CSTB (Cystatin domain-containing protein) in Gallus gallus

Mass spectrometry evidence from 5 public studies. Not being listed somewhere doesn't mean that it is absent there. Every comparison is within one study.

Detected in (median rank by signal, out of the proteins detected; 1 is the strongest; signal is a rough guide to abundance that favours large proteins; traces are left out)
brain [no. 1000 of 6300 (1 study)]
breast muscle [no. 580 of 1300 (1 study)]
bursa of Fabricius (Gallus gallus with Reticuloendotheliosis virus) [no. 1600 of 5600 (1 study)]
liver [no. 1800 of 5300 (1 study)]
chondrogenic micromass culture [no. 4100 of 5900 (1 study)]

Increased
chondrogenic micromass cultures from chicken embryonic limb bud chondroprogenitor cells; day 15 vs day 1 of chondrogenic culture: 11× (n=3)
chondrogenic micromass cultures from chicken embryonic limb bud chondroprogenitor cells; day 6 vs day 1 of chondrogenic culture: 5.3× (n=3)